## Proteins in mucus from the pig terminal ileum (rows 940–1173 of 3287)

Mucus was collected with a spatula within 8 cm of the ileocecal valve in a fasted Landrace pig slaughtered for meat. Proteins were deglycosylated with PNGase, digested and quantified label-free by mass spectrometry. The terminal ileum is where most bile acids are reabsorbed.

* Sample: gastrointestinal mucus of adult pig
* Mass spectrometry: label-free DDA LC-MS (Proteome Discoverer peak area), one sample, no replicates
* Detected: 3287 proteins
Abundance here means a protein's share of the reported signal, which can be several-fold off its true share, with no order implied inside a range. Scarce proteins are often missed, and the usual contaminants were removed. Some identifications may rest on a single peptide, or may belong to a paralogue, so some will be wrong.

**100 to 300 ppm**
Alpha-2-macroglobulin (A2M) [A0A5G2Q8I9]; Alanyl-tRNA synthetase (AARS) [F1S431]; 4-aminobutyrate aminotransferase, mitochondrial (ABAT) [P80147]; Medium-chain-specific acyl-CoA dehydrogenase, mitochondrial (ACADM) [A0A5G2RC01]; Acyl-CoA dehydrogenase very long chain (ACADVL) [F1ST43]; Acetyl-CoA acetyltransferase 2 (ACAT2) [A0A287AHQ0]; ACB domain-containing protein (ACBD3) [I3LPF1]; Acyl-coenzyme A oxidase (ACOX1) [A0A287A7S9]; Alkylglycerone phosphate synthase (AGPS) [A0A5G2RN87]; Ankyrin repeat domain 22 (ANKRD22) [F1SCY9]; AP-1 complex subunit mu-2 (AP1M2) [I3LE99]; DNA-(apurinic or apyrimidinic site) lyase (APEX1) [A0A287BTC2]; Apolipoprotein H (APOH) [A0A5G2R1G7]; Atlastin GTPase 2 (ATL2) [A0A286ZMD2]; V-type proton ATPase catalytic subunit A (ATP6V1A) [A0A287B673]; V-type proton ATPase subunit G (ATP6V1G1) [A0A287B7T5]; Calcium binding protein 39 like (CAB39L) [A0A286ZRA7]; Coiled-coil domain containing 47 (CCDC47) [I3LAE8]; ATP-dependent Clp protease proteolytic subunit (CLPP) [A0A286ZRL1]; CLPTM1 regulator of GABA type A receptor forward trafficking (CLPTM1) [A0A5G2QHL1]; Clathrin light chain (CLTB) [A0A287BG47]; Catechol O-methyltransferase (COMT) [F1RHN3]; Ceruloplasmin (CP) [A0A5G2QW05]; Carn_acyltransf domain-containing protein (CPT2) [F1S764].
Cystathionine gamma-lyase (CTH) [F1S9N9]; Uncharacterized protein (CXADR) [A0A286ZRH9]; Acyl-CoA-binding protein (DBI) [P12026]; Dynactin subunit 2 (DCTN2) [F1SL58]; DEAD-box helicase 1 (DDX1) [F1SCS1]; Derlin (DERL2) [A0A286ZJW9]; DnaJ homolog subfamily A member 1 isoform 1 (DNAJA1) [F1SE73]; Eukaryotic translation initiation factor 3 subunit F (EIF3F) [A0A287ARI1]; Eukaryotic translation initiation factor 3 subunit L (EIF3L) [F1SKN5]; Ectonucleotide pyrophosphatase/phosphodiesterase 4 (ENPP4) [F1RQS0]; EWS RNA binding protein 1 (EWSR1) [A0A5G2QY94]; Family with sequence similarity 98 member B (FAM98B) [F1SS16]; Fructose-1,6-bisphosphatase 1 (FBP1) [A0A287BJI2]; Flap endonuclease 1 (FEN1) [F1RKS3]; FAD dependent oxidoreductase domain containing 2 (FOXRED2) [A0A480K665]; Pro-glucagon (GCG) [P01274]; Golgin B1 (GOLGB1) [F1SQ16]; Hydroxysteroid 11-beta dehydrogenase 2 (HSD11B2) [Q8MKG1]; Hydroxysteroid 17-beta dehydrogenase 10 (HSD17B10) [K7GP28]; Hydroxysteroid 17-beta dehydrogenase 12 (HSD17B12) [I3LE12]; Heat shock protein 105 kDa isoform 1 (HSPH1) [F1RST0]; Isocitrate dehydrogenase (IDH3G) [F1S297]; Kinesin-like protein (KIF5B) [F1RWC5]; LanC like 2 (LANCL2) [I3LIW1].
Galectin 3 (LGALS3) [A0A5G2R7M4]; Multidrug resistance-associated protein 4 (LOC100153359) [A0A5G2QUH8]; Novel protein similar to butyrophilin family proteins (LOC100512174) [A5A8X2]; Carbonyl reductase (NADPH) (LOC100622246) [A0A287BL83]; Glycerophosphodiester phosphodiesterase domain containing 1 (LOC100739561) [A0A5G2RAF3]; Uncharacterized protein (LOC110259265) [A0A287BIA5]; Lymphocyte specific protein 1 (LSP1) [A0A287AFG3]; MAL2 proteolipid protein (MAL2) [C3UP60]; S-adenosylmethionine synthase (MAT2A) [I3LJR6]; Neprilysin (MME) [A0A287BPD6]; ATP-dependent (S)-NAD(P)H-hydrate dehydratase (NAXD) [A0A480VIL3]; NADH:ubiquinone oxidoreductase core subunit S2 (NDUFS2) [A0A5G2R3N7]; Niban apoptosis regulator 2 (NIBAN2) [A0A287BEJ3]; N-ribosyldihydronicotinamide:quinone reductase 2 (NQO2) [A0A287AQM9]; Uncharacterized protein (NUCB2) [A0A5G2RI19]; Cleavage and polyadenylation specificity factor subunit 5 (NUDT21) [A0A286ZWI2]; Phenazine biosynthesis like protein domain containing (PBLD) [I3LTZ8]; Phosphoenolpyruvate carboxykinase, cytosolic [GTP] (PCK1) [A0A4X1UM84]; Peptidase D (PEPD) [I3LR43]; Serine/threonine-protein phosphatase (PPP6C) [F2Z5N6]; cAMP-dependent protein kinase catalytic subunit alpha (PRKACA) [A0A287ACC3]; 5-aminoimidazole-4-carboxamide ribonucleotide formyltransferase/IMP cyclohydrolase (purH) [B3VMR0]; RAN binding protein 1 (RANBP1) [A0A287BA60]; Large ribosomal subunit protein eL27 (RPL27) [A1XQU5].
60S ribosomal protein L30 (RPL30) [A0A287B6Y1]; RuvB like AAA ATPase 2 (RUVBL2) [A0A481C216]; Septin 11 (SEPTIN11) [A0A287AIN9]; Plasminogen activator inhibitor 1 RNA-binding protein isoform 1 (SERBP1) [F1S827]; Amino acid transporter (SLC1A1) [F1SK41]; Solute carrier family 6 member 19 (SLC6A19) [A0A5G2QRJ4]; SWI/SNF related, matrix associated, actin dependent regulator of chromatin subfamily c member 2 (SMARCC2) [A0A286ZQW3]; SET and MYND domain-containing protein 5 (SMYD5) [A0A287B595]; Small nuclear ribonucleoprotein polypeptide A' (SNRPA1) [A0A5G2R0B7]; Uncharacterized protein (SNRPD3) [A0A5G2QV25]; Sorcin (SRI) [A0A5G2QF28]; Serine and arginine rich splicing factor 5 (SRSF5) [A0A286ZX74]; Uncharacterized protein (SRSF9) [F1RJJ0]; Threonyl-tRNA synthetase (TARS) [A0A5G2R4G9]; TIA1 cytotoxic granule associated RNA binding protein (TIA1) [A0A286ZP94]; Transportin 1 (TNPO1) [A0A287ATU4]; Torsin 1A interacting protein 2 (TOR1AIP2) [A0A287A1G9]; Ubiquitin specific peptidase 7 (USP7) [F1RKZ6]; VPS26, retromer complex component A (VPS26A) [A0A5G2R334]; Vacuolar protein sorting 4 homolog B (VPS4B) [A0A287BA12]; Exportin 5 (XPO5) [F1RRJ4]; Exportin 7 (XPO7) [I3LJC4]; Tyrosine--tRNA ligase (YARS) [I3L804]; YTH N6-methyladenosine RNA binding protein 2 (YTHDF2) [A0A287AD32].

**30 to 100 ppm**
Glutathione S-transferase (A0A286ZNH2); Cytochrome b5 heme-binding domain-containing protein (A0A288CFW1); Glutathione S-transferase (A0A5G2R7F0); Abhydrolase domain containing 6 (ABHD6) [F1SGJ4]; Short-chain-specific acyl-CoA dehydrogenase, mitochondrial (ACADS) [A0A287A8Y8]; Acyl-CoA thioesterase 7 (ACOT7) [A0A287A7V2]; Disintegrin and metalloproteinase domain-containing protein 10 (ADAM10) [F1RZH3]; Adducin 3 (ADD3) [A0A287AQ41]; Adenylosuccinate synthetase isozyme 2 (ADSS2) [A4Z6H1]; Afadin, adherens junction formation factor (AFDN) [A0A5G2R0R1]; Activator of HSP90 ATPase activity 1 (AHSA1) [F1SE06]; Annexin (ANXA1) [F1SJB5]; AP-2 complex subunit alpha (AP2A1) [I3LK24].
AP-2 complex subunit alpha (AP2A2) [F1RZ02]; Acylamino-acid-releasing enzyme (APEH) [P19205]; Uncharacterized protein (ARPC5L) [A0A5K1VDW0]; Uncharacterized protein (ASL) [A0A287AEG5]; ASNA1 [A0A287AIE6]; Aspartate beta-hydroxylase (ASPH) [I3LIP6]; 2-oxoisovalerate dehydrogenase subunit alpha (BCKDHA) [F1RHA0]; BCL2 associated transcription factor 1 (BCLAF1) [A0A287BE21]; BH3-interacting domain death agonist (BID) [A0A287BP00]; Uncharacterized protein (BPHL) [A0A5G2R9J7]; Uncharacterized protein (C4BPA) [A0A287A7D4]; Complement component C7 (C7) [A0A5G2QSU4]; Calpain small subunit 1 (CAPNS1) [P04574].
F-actin-capping protein subunit beta (CAPZB) [A0A287AXJ3]; T-cell surface glycoprotein CD3 gamma chain (CD3G) [Q5PXD3]; Cell division cycle 27 (CDC27) [A0A287B1H7]; Charged multivesicular body protein 6 (CHMP6) [F1RZY6]; Chloride intracellular channel protein (CLIC5) [A0A286ZIU2]; ClpB homolog, mitochondrial AAA ATPase chaperonin (CLPB) [A0A286ZU72]; Clathrin light chain (CLTA) [A0A287BFJ2]; Copine 3 (CPNE3) [A0A287BL47]; Uncharacterized protein (CPOX) [F1SK95]; Chromosome segregation 1 like (CSE1L) [I3L918]; Chymotrypsin like (CTRL) [I3LCF8]; NADH-cytochrome b5 reductase 3 (CYB5R3) [P83686]; Dehydrogenase/reductase SDR family member 4 (DHRS4) [Q8WNV7].
Scavenger receptor cysteine-rich domain-containing protein DMBT1 (DMBT1) [Q4A3R3]; DnaJ heat shock protein family (Hsp40) member C6 (DNAJC6) [A0A287AJK8]; Dynamin 2 (DNM2) [F1S593]; Dipeptidase 1 (DPEP1) [P22412]; Enoyl-CoA hydratase domain containing 2 (ECHDC2) [A0A287BB41]; Extracellular matrix protein 1 (ECM1) [A0A5G2Q6T9]; EI24 autophagy associated transmembrane protein (EI24) [F1S776]; Eukaryotic translation initiation factor 3 subunit B (EIF3B) [M3TYC1]; Eukaryotic translation initiation factor 3 subunit E (EIF3E) [F1S1G0]; Eukaryotic translation initiation factor 3 subunit G (EIF3G) [F1S3I3]; EMAP like 4 (EML4) [A0A287AUD1]; Ectonucleoside triphosphate diphosphohydrolase 5 (inactive) (ENTPD5) [A0A287BLV0]; Bifunctional glutamate/proline--tRNA ligase (EPRS) [F1S9K5].
EPS8 like 3 (EPS8L3) [A0A5G2R468]; Fatty acid-binding protein, heart (FABP3) [O02772]; Uncharacterized protein (FAM32A) [A0A5G2QGQ1]; FERM, ARH/RhoGEF and pleckstrin domain protein 1 (FARP1) [A0A5G2QPS5]; Fibrinogen alpha chain (FGA) [F1RX36]; Four and a half LIM domains 2 (FHL2) [A0A287AH53]; Peptidylprolyl isomerase (FKBP3) [I3LR51]; Polypeptide N-acetylgalactosaminyltransferase (GALNT3) [F1RPN0]; Glucosylceramidase beta 3 (gene/pseudogene) (GBA3) [A0A480QKC9]; GC vitamin D binding protein (GC) [A0A287AHK1]; Guanine nucleotide-binding protein subunit alpha-11 (GNA11) [A0A5G2Q9M6]; G protein subunit alpha 13 (GNA13) [A0A287A853]; Uncharacterized protein (GOLGA2) [F1RRA0].
Gasdermin D (GSDMD) [A0A287AI95]; Eukaryotic peptide chain release factor GTP-binding subunit ERF3A isoform 1 (GSPT1) [I3LNK5]; Glutathione S-transferase omega-1 (GSTO1) [Q9N1F5]; Guanylate kinase (GUK1) [P31006]; Hexose-6-phosphate dehydrogenase/glucose 1-dehydrogenase (H6PD) [A0A286ZYN1]; Heterogeneous nuclear ribonucleoprotein R (HNRNPR) [M3V815]; Uncharacterized protein (HRG) [F1SFI5]; Uncharacterized protein (IPO5) [F1RP44]; Integrin subunit alpha 2 (ITGA2) [F1SMF4]; Integrin subunit beta 4 (ITGB4) [A0A5G2QY83]; Lamin-B receptor (LBR) [M3VH35]; LIM domain kinase 2 (LIMK2) [A0A287BCH1]; Multidrug resistance-associated protein 4 (LOC100518860) [A0A287ACD3].
B30.2/SPRY domain-containing protein (LOC106504368) [A0A5G2R9E1]; Glutathione S-transferase (LOC106510200) [A0A5G2R4D9]; Alpha-mannosidase (MAN2A1) [F1RM55]; Mitogen-activated protein kinase 3 (MAPK3) [A0A5G2QKL2]; Methionine adenosyltransferase 2B (MAT2B) [A0A5G2QIU8]; DNA helicase (MCM3) [I3L7E5]; Mitochondrial calcium uniporter (MCU) [A0A287ANK3]; Mitochondrial ribosomal protein L12 (MRPL12) [A0A287ARV8]; S-methyl-5'-thioadenosine phosphorylase (MTAP) [F1SNK3]; SEA domain-containing protein (MUC13) [F1SQ58]; Uncharacterized protein (MYO5B) [F1RPQ8]; NAD(P)H-hydrate epimerase (NAXE) [A0A5G2QPA8]; NCK associated protein 1 (NCKAP1) [A0A287AJY4].
NADH:ubiquinone oxidoreductase subunit A5 (NDUFA5) [A0A5G2QYE9]; NADH dehydrogenase ubiquinone 1 subunit C2 (NDUFC2) [A0A480JRW3]; Uncharacterized protein (NELFB) [A0A287BM68]; Protegrin-2 (NPG2) [P32195]; NPL4 homolog, ubiquitin recognition factor (NPLOC4) [A0A286ZWG1]; NOP2/Sun RNA methyltransferase 2 (NSUN2) [A0A5G2QRK5]; Obg like ATPase 1 (OLA1) [A0A5G2RH83]; Programmed cell death 10 (PDCD10) [F2Z5R5]; Peroxisomal trans-2-enoyl-CoA reductase (PECR) [I3L8Q5]; Phosphoglycolate phosphatase (PGP) [A0A287BDT8]; Phosphatidylinositol transfer protein alpha (PITPNA) [A0A5G2R815]; Protein phosphatase 1 regulatory subunit 12A (PPP1R12A) [A0A5G2R8E1]; Proteasome subunit alpha type (PSMA8) [F1SBA5].
Proteasome 26S subunit, non-ATPase 13 (PSMD13) [F1RGC9]; 26S proteasome non-ATPase regulatory subunit 8 (PSMD8) [A0A287B5Q7]; Ras association domain family member 4 (RASSF4) [I3LMU2]; Ribonucleoprotein, PTB binding 2 (RAVER2) [A0A287AHY5]; Putative RNA-binding protein 15 isoform 2 (RBM15) [A0A287BND7]; Uncharacterized protein (RDH11) [F1SA24]; Receptor expression-enhancing protein (REEP6) [I3LNY0]; Large ribosomal subunit protein eL14 (RPL14) [A1XQU3]; Scaffold attachment factor B2 (SAFB2) [A0A286ZQ76]; Small COPII coat GTPase SAR1A (SAR1A) [Q52NJ3]; SEC13 homolog, nuclear pore and COPII coat complex component (SEC13) [A0A5G2QJI0]; SH3 domain binding glutamate rich protein like 2 (SH3BGRL2) [A0A5G2R9U8]; Monocarboxylate transporter 1 (SLC16A1) [M3UZ54].
Solute carrier family 25 member 13 (SLC25A13) [A0A286ZKD4]; Small nuclear ribonucleoprotein Sm D2 (SNRPD2) [A0A287BQU7]; Sorting nexin 27 (SNX27) [A0A287AY56]; Serrate, RNA effector molecule (SRRT) [I3LI05]; Serine and arginine rich splicing factor 7 (SRSF7) [A0A5G2RDD9]; STT3 oligosaccharyltransferase complex catalytic subunit B (STT3B) [F1RRF2]; Sad1 and UNC84 domain containing 1 (SUN1) [A0A287APF8]; SURF1-like protein (SURF1) [A0A287B4H7]; FAST kinase domain-containing protein 4 (TBRG4) [F1ST63]; Uncharacterized protein (TJP2) [F1SJE2]; Thioredoxin-related transmembrane protein 1 (TMX1) [A0A5G2QYQ1]; Uncharacterized protein (TOP2B) [A0A5G2R5Z1]; Uncharacterized protein (TPM2) [A0A287AD38].
Translocated promoter region, nuclear basket protein (TPR) [F1S300]; Tripartite motif containing 25 (TRIM25) [K7GR70]; Tripartite motif containing 28 (TRIM28) [A0A286ZVA8]; Tubulin tyrosine ligase like 12 (TTLL12) [F1SJR7]; Splicing factor U2AF 35 kDa subunit (U2AF1) [A0A287AGI3]; Ubiquitin recognition factor in ER associated degradation 1 (UFD1) [F1RK61]; Synaptic vesicle membrane protein VAT-1 homolog (VAT1) [I3L9V2]; Xaa-Pro aminopeptidase 2 (XPNPEP2) [Q95333].